Title: Chaetomium thermophilum CTHT_0016880 mRNA 3'-end-processing protein RNA14

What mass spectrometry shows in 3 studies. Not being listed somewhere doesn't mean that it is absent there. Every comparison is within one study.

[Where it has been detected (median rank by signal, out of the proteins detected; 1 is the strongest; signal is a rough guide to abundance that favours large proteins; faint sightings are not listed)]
- mycelium	rank 610 of 3700 (1 study)
- cultured cells	rank 1800 of 5000 (1 study)

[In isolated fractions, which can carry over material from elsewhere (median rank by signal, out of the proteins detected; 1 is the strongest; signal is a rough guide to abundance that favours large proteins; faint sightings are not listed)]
- cultured cells, high-molecular-weight SEC fractions	rank 480 of 3000 (1 study)